Title: Bacteroides thetaiotaomicron BT_4335, Outer membrane lipoprotein-sorting protein

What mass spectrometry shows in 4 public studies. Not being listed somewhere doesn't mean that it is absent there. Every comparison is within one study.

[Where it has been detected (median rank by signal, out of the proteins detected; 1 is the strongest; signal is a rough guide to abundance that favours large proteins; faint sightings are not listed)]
- cultured cells  no. 1400 of 2000 (3 studies, 920 to 1500)

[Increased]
- glucose-6-phosphate dehydrogenase (BT1221) deletion vs wild type, in outer membrane vesicles from cultures of Bacteroides thetaiotaomicron VPI-5482: 2.2-fold (n=5)
- rokA (glucokinase) deletion vs wild type, in whole cells of Bacteroides thetaiotaomicron VPI-5482: 1.8-fold (n=5)